rnc, Ribonuclease 3, Proteus mirabilis [B4F047]

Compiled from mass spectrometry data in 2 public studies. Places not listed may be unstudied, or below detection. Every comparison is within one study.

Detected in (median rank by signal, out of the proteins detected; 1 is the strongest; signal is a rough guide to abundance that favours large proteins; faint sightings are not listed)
  cultured cells: no. 570 of 1700 (1 study)
  biofilm (Proteus mirabilis with Escherichia coli with Enterococcus faecalis): no. 1900 of 5700 (1 study)
  biofilm (Proteus mirabilis with Enterococcus faecalis): no. 1800 of 5000 (1 study)
  biofilm (Proteus mirabilis with Escherichia coli): no. 1900 of 5300 (1 study)